# IDHP Isocitrate dehydrogenase, Salmo salar

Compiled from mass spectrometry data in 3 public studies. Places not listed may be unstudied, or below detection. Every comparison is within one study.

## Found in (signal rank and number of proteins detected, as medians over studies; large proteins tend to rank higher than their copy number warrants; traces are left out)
- telencephalon [#170 of 9700 (1 study)]
- cerebellum [#190 of 9300 (1 study)]
- pituitary gland [#220 of 9400 (1 study)]
- medulla oblongata [#220 of 9100 (1 study)]
- optic tectum [#230 of 9400 (1 study)]
- foodcrust [#67 of 190 (1 study)]
- skin mucus [#530 of 860 (1 study)]